**Exocyst complex component 2 (EXOC2) in Homo sapiens [Q96KP1] (entries 1 to 239 of 717)**

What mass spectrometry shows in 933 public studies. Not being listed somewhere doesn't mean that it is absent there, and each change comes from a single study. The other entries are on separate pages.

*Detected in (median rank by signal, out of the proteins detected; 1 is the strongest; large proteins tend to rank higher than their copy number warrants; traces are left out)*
MRC-5 cells (Homo sapiens with Simian adenovirus Y25 with Severe acute respiratory syndrome coronavirus 2) | #640 of 5900 (1 study)
osteoblasts | #710 of 7100 (1 study)
pleura | #700 of 5500 (1 study)
TIG-3 cells | #860 of 6700 (1 study)
prefrontal cortex | #1000 of 8500 (1 study)
foreskin fibroblasts | #940 of 7200 (1 study)
OCI-Ly1 cells | #990 of 7900 (1 study)
kidney tubular epithelial cells | #1100 of 9200 (1 study)
giant cell tumor of bone cells | #1000 of 7000 (1 study)
NCI-H929 cells | #1100 of 8500 (1 study)
iPSC-derived neural cells | #1100 of 8300 (1 study)
Ewing sarcoma xenograft tumors (Homo sapiens with Mus musculus) | #910 of 5600 (1 study)
osteosarcoma cells | #1000 of 7100 (1 study)
MDA-MB-231-LM2 cells | #950 of 5600 (1 study)
NCI-H660 cells | #1300 of 9500 (1 study)
HMy2.C1R cells | #1200 of 7700 (1 study)
MCF7 and T47D cells | #1200 of 7400 (1 study)
SK-BR-3 cells | #1000 of 5600 (1 study)
iPSC-derived neuronal cells | #1200 of 7600 (1 study)
MDA-MB-468 cells | #1100 of 6200 (4 studies, 770 to 1500)
placenta barrier model | #1200 of 7000 (1 study)
valve interstitial cells | #1200 of 7600 (1 study)
TEX cells | #1200 of 6800 (1 study)
cervical squamous cell carcinoma cells | #1200 of 6300 (1 study)
HFFF-TERT fibroblasts (Homo sapiens with human cytomegalovirus) | #1200 of 5800 (1 study)
organotypic epidermis | #1300 of 6700 (1 study)
HFFF2 cells | #1300 of 6700 (1 study)
synovial membrane | #1300 of 7000 (1 study)
H4 neuroglioma cells | #940 of 3500 (1 study)
LS180 cells | #1700 of 11000 (1 study)
lentoid bodies | #1500 of 8700 (1 study)
mammary xenograft tumor (Homo sapiens with Mus musculus) | #1500 of 8100 (1 study)
HFFF-TERT fibroblasts | #1400 of 6900 (2 studies, 1300 to 1400)
kidney tubulointerstitium | #1300 of 6800 (1 study)
NALM-6 cells | #1500 of 8100 (1 study)
Purkinje cells | #960 of 3400 (1 study)
TT cells | #1500 of 8100 (1 study)
HFFF-TERT fibroblasts (Homo sapiens with Human betaherpesvirus 5) | #1400 of 7000 (2 studies, 1300 to 1500)
HFFF-TERT fibroblasts (Homo sapiens with Vaccinia virus) | #1400 of 6900 (2 studies, 1400 to 1500)
A549-ACE2 cells (Homo sapiens with Severe acute respiratory syndrome-related coronavirus) | #1300 of 5700 (1 study)
MRC-5 cells | #1200 of 4700 (2 studies, 600 to 1700)
NCI-H1568 cells | #1400 of 7200 (1 study)
fibroblasts (Homo sapiens with Murine respirovirus) | #1500 of 7300 (1 study)
CA1 region of hippocampus | #1300 of 5300 (1 study)
hepatocyte spheroids | #970 of 3100 (2 studies, 530 to 1400)
pancreatic tumor | #1600 of 8200 (2 studies, 1400 to 1800)
BT12 cells | #840 of 2400 (1 study)
T-ALL cells | #1500 of 7500 (1 study)
1BR3-hTERT cells | #1500 of 7400 (1 study)
cortical organoids | #1200 of 4900 (4 studies, 970 to 1700)
D283 Med cells | #1800 of 9600 (1 study)
ovarian clear cell carcinoma cells | #1400 of 6100 (1 study)
A549 cells (Homo sapiens with Simian adenovirus Y25 with Severe acute respiratory syndrome coronavirus 2) | #1500 of 6400 (1 study)
cardiac endothelial cells | #1700 of 8400 (1 study)
metastatic tumor | #830 of 2100 (1 study)
JJN-3 cells | #1700 of 8400 (1 study)
melanoma | #1600 of 7400 (2 studies, 1500 to 1700)
blood outgrowth endothelial cells | #1700 of 8300 (1 study)
fibroblasts (Homo sapiens with human cytomegalovirus) | #1500 of 6600 (1 study)
dermal microvascular endothelial cells | #1500 of 6700 (2 studies, 960 to 2100)
MFM223 and MDA-MB-231 cells | #1600 of 6900 (1 study)
Panc 10.05 cells | #1400 of 5500 (1 study)
HFFF2 cells (Homo sapiens with Human betaherpesvirus 5) | #1600 of 6800 (1 study)
endothelial colony forming cells | #1700 of 8300 (1 study)
LM2 cells | #1600 of 7400 (1 study)
KCNR cells | #1800 of 8700 (1 study)
bronchoalveolar lavage fluid | #1300 of 4600 (1 study)
hippocampal graft (Homo sapiens with Mus musculus) | #1700 of 7600 (1 study)
pericytes | #1600 of 6500 (1 study)
A-498 cells | #1700 of 7400 (1 study)
HCCLM3 cells | #1500 of 5800 (1 study)
liver endothelial cells | #1800 of 8400 (1 study)
HLE-B3 cells | #1300 of 4600 (1 study)
blood platelets | #1200 of 3700 (2 studies, 990 to 1400)
peripheral blood mononuclear cells | #1600 of 6100 (4 studies, 1300 to 2800)
cytotrophoblast progenitor cells | #1100 of 2900 (1 study)
lung endothelial cells | #1900 of 8500 (1 study)
endothelial cells | #1300 of 4300 (1 study)
mammary epithelial and breast cancer cell lines | #1300 of 4300 (1 study)
heart left ventricle | #1700 of 6800 (2 studies, 1600 to 1700)
Mast97 cells | #1900 of 8700 (1 study)
MAST109 cells | #1900 of 8700 (1 study)
medulloblastoma tumor | #1900 of 8300 (1 study)
cultured breast cell line | #1700 of 6900 (1 study)
hESC-derived organoids | #1700 of 7200 (1 study)
brain endothelial cells | #1900 of 8500 (1 study)
brain | #1400 of 4900 (4 studies, 920 to 2300)
Ishikawa cells | #1500 of 5400 (2 studies, 1200 to 1800)
iPSC-derived endothelial cells | #1700 of 6700 (1 study)
SK-MEL-28 cells | #2200 of 11000 (1 study)
glioblastoma cells | #1700 of 6800 (4 studies, 1400 to 2000)
RPE1 cells | #1500 of 5100 (2 studies, 1400 to 1600)
lung | #1600 of 5800 (5 studies, 1400 to 2400)
proximal tubular epithelial cells | #1700 of 6400 (1 study)
cancer-associated fibroblasts | #1700 of 6700 (2 studies, 1400 to 2100)
mesangial cells | #1700 of 6800 (1 study)
ARPE-19 cells | #1700 of 6600 (2 studies, 1000 to 2400)
bone marrow mesenchymal stem cells | #1600 of 5500 (2 studies, 820 to 2300)
urothelial tumoroids | #1300 of 3800 (1 study)
bone marrow stromal stem cells | #1300 of 3700 (1 study)
white matter | #1500 of 5200 (2 studies, 1300 to 1800)
embryoid bodies | #1800 of 7200 (1 study)
kidney endothelial cells | #2000 of 8500 (1 study)
SW1463 cells | #2000 of 8600 (1 study)
subcutaneous adipose tissue | #1300 of 3900 (3 studies, 1200 to 3000)
induced neurons | #1800 of 6700 (4 studies, 1600 to 2000)
cultured cancer cells | #2000 of 8300 (1 study)
premotor cortex | #1300 of 3700 (1 study)
MEL202 R625G-DEG cells | #1900 of 7900 (1 study)
differentiated neural progenitor cells | #1700 of 5900 (1 study)
T24 cells | #1900 of 7700 (2 studies, 1300 to 2500)
HUVEC | #1800 of 6500 (5 studies, 1700 to 2200)
iPSC-derived astrocytes (Homo sapiens with JC polyomavirus) | #1900 of 7600 (1 study)
urothelial tumor cells | #1300 of 3700 (1 study)
medulloblastoma | #1900 of 7700 (2 studies, 1800 to 2100)
aortic endothelial cells | #1700 of 6100 (2 studies, 1600 to 1900)
THP-1 macrophages (Homo sapiens with Vaccinia virus) | #1900 of 7200 (1 study)
SNU-C5 cells (Homo sapiens with Escherichia coli) | #2100 of 9100 (1 study)
lung microvascular endothelial cells | #1500 of 4600 (1 study)
iPSC-derived retinal pigment epithelium | #2000 of 7600 (1 study)
skin organoid epidermis | #1900 of 7100 (1 study)
tumor pericytes | #1700 of 5600 (1 study)
pelvis bone marrow | #1700 of 5500 (1 study)
K029A cells | #1800 of 6600 (1 study)
OVCAR-8 cells | #1800 of 6300 (2 studies, 1700 to 1900)
LN-229 cells | #740 of 1100 (1 study)
carotid atherosclerotic plaque | #1500 of 4400 (1 study)
retinal pigment epithelium | #1900 of 7100 (1 study)
iPSC-derived cardiac cells | #1900 of 6800 (1 study)
luminal progenitor cells | #1700 of 5800 (1 study)
cerebral cortex | #1700 of 5500 (5 studies, 1400 to 2300)
prostate cancer organoids | #1900 of 7100 (1 study)
temporal cortex | #1600 of 4800 (2 studies, 1500 to 1700)
SUM159PT cells | #1700 of 5600 (5 studies, 800 to 3800)
intestinal epithelial cell monolayers | #1700 of 5500 (1 study)
HPAC cells | #1800 of 6100 (1 study)
SaOS-2 cells | #1700 of 5400 (2 studies, 1300 to 2100)
midbrain organoids | #1500 of 4400 (2 studies, 1400 to 1700)
T47D cells | #1600 of 4800 (7 studies, 610 to 2600)
SNU-423 cells | #1900 of 6600 (1 study)
RC-K8 cells | #2100 of 7800 (1 study)
adipose tissue mast cells | #1300 of 3000 (1 study)
RCC4 cells | #1900 of 6300 (1 study)
fibroblasts | #2000 of 7000 (4 studies, 950 to 2900)
GP2d cells | #1900 of 6200 (1 study)
dermal lymphatic endothelial cells | #1600 of 4600 (1 study)
synovial fibroblasts | #1800 of 6000 (1 study)
skin mast cells | #1300 of 2900 (1 study)
soleus muscle | #1800 of 5800 (1 study)
entorhinal cortex | #1600 of 4800 (1 study)
dermal fibroblasts | #1800 of 5700 (9 studies, middle half 1800 to 2000)
perirhinal cortex | #1700 of 4900 (1 study)
NB1 cells | #2200 of 8300 (2 studies, 1600 to 2800)
H441 cells | #2100 of 7700 (2 studies, 1800 to 2400)
bone marrow reticulocytes | #990 of 1700 (1 study)
liver sinusoidal endothelial cells | #2000 of 6800 (1 study)
BT-549 cells | #2000 of 7000 (3 studies, 1500 to 3000)
1321N1 cells | #2500 of 11000 (1 study)
fibroblasts (Homo sapiens with Human betaherpesvirus 5) | #2000 of 6900 (1 study)
iPSC-derived microglia | #1900 of 6500 (3 studies, 780 to 2400)
COR-L24 cells | #2200 of 8500 (1 study)
colorectal cancer organoids | #1900 of 6300 (2 studies, 1500 to 2400)
GAMG cells | #2000 of 7000 (2 studies, 1800 to 2300)
Huh7 cells (Homo sapiens with MERS coronavirus) | #2000 of 6900 (1 study)
low-grade serous ovarian cancer cells | #1400 of 3400 (1 study)
mesenchymal stem cells | #1700 of 4800 (4 studies, 1200 to 2000)
U-87 MG cells | #1800 of 5200 (4 studies, 1500 to 2500)
thoracic aorta | #2000 of 6800 (1 study)
ME-1 cells | #1900 of 5800 (1 study)
platelets | #1500 of 3500 (5 studies, 720 to 2200)
CD34+ hematopoietic stem/progenitor cells | #2100 of 7000 (1 study)
A549-hACE2 cells | #2000 of 6700 (1 study)
hepatic stellate cells | #2000 of 6400 (1 study)
cultured adipocytes | #1900 of 6000 (1 study)
skin-derived mast cells | #1600 of 4100 (1 study)
urothelial cells (Homo sapiens with BK polyomavirus) | #2200 of 7500 (1 study)
KYSE-270 cells | #2300 of 8300 (1 study)
SNU-C5 cells | #2200 of 8000 (1 study)
A549-hACE2 cells (Homo sapiens with Severe acute respiratory syndrome coronavirus 2) | #2100 of 6700 (1 study)
exocrine pancreas | #2100 of 6700 (1 study)
hippocampus | #1600 of 4200 (3 studies, 1300 to 2300)
HFF-1 cells (Homo sapiens with Human betaherpesvirus 5) | #1800 of 5100 (1 study)
low-grade serous ovarian carcinoma cell lines | #1900 of 5500 (1 study)
renal proximal tubular epithelial cells | #2200 of 7500 (1 study)
craniopharyngioma | #1500 of 3600 (1 study)
OCI cells | #1400 of 2900 (1 study)
pericytes (Homo sapiens with Human immunodeficiency virus 1 with Severe acute respiratory syndrome coronavirus 2) | #2100 of 6500 (1 study)
HL-60 cells | #2000 of 5700 (3 studies, 1300 to 3300)
cardiac fibroblasts | #1600 of 3900 (1 study)
liver spheroids | #2000 of 5900 (1 study)
MM6 cells | #2000 of 5900 (1 study)
urothelial cells | #2300 of 7500 (1 study)
Mono-Mac-6 cells | #2000 of 6000 (1 study)
K562 cells | #2000 of 6200 (20 studies, middle half 1500 to 2700)
head and neck squamous cell carcinoma tumor | #2500 of 9200 (1 study)
colon organoids | #1900 of 5400 (2 studies, 1500 to 2400)
SCC13 cells | #1700 of 4400 (1 study)
GSC456 glioblastoma stem cells | #2200 of 7000 (1 study)
ovarian carcinoma | #1800 of 4400 (1 study)
patient-derived tumoroids | #2200 of 6600 (1 study)
vertebra bone marrow | #2000 of 5400 (1 study)
A549-ACE2 cells (Homo sapiens with Severe acute respiratory syndrome coronavirus 2) | #2000 of 5700 (3 studies, 1300 to 3100)
Burkitt lymphoma tumor | #1900 of 4900 (1 study)
metastatic pancreatic ductal adenocarcinoma tumor | #2200 of 7000 (1 study)
Hep3B2.1-7 cells | #2200 of 6600 (1 study)
MDA-MB-231 cells | #2000 of 5700 (22 studies, middle half 1600 to 3000)
breast | #2200 of 6600 (2 studies, 2000 to 2400)
olfactory neuroepithelial cells | #1400 of 2900 (1 study)
pericytes (Homo sapiens with Severe acute respiratory syndrome coronavirus 2) | #2200 of 6500 (1 study)
ABC-1 cells | #1500 of 3300 (1 study)
gingival fibroblasts (Homo sapiens with Human alphaherpesvirus 1) | #1900 of 5200 (1 study)
KG-1a cells | #2100 of 6000 (1 study)
iPSC-derived dopaminergic neurons | #2500 of 8800 (1 study)
Panc-1 cells | #2200 of 6600 (5 studies, 1300 to 3400)
tumor | #2100 of 6200 (1 study)
U1 cells (Homo sapiens with Human immunodeficiency virus 1) | #2200 of 6400 (1 study)
intestinal organoid monolayers (Homo sapiens with microbial community) | #2200 of 6300 (1 study)
iPSC-derived cardiomyocytes | #2100 of 6100 (6 studies, 1600 to 3800)
HFE145 cells | #1300 of 2400 (1 study)
esophagus | #2100 of 5900 (2 studies)
renal proximal tubular epithelial cells (Homo sapiens with BK polyomavirus) | #2400 of 7500 (1 study)
UPMM3 cells | #1600 of 3200 (1 study)
HFF-1 cells | #2000 of 5400 (3 studies, 1900 to 2100)
testis | #2100 of 5700 (1 study)
occipital artery | #1800 of 4200 (1 study)
epidermal keratinocytes | #1600 of 3400 (2 studies, 1200 to 2000)
skin | #1800 of 4200 (6 studies, 1300 to 2500)
blood neutrophils | #1700 of 3900 (8 studies, middle half 1500 to 2000)
BxPC-3 cells | #1600 of 3400 (2 studies)
A549-ACE2 cells | #2100 of 5700 (3 studies, 1600 to 3100)
bone marrow mesenchymal progenitor cells | #1600 of 3500 (1 study)
NB4 cells | #2000 of 4900 (2 studies, 1700 to 2200)
transplanted colon organoids | #1900 of 4700 (1 study)
KG-1 cells | #2200 of 6000 (1 study)
MUTZ-3 cells | #1800 of 4200 (1 study)
EOL-1 cells | #2100 of 5900 (1 study)
QBI-293 cells | #2300 of 7000 (1 study)
umbilical vein endothelial cells | #2200 of 5900 (3 studies, 1500 to 3300)
SH-SY5Y cells | #2400 of 7500 (12 studies, middle half 2000 to 2500)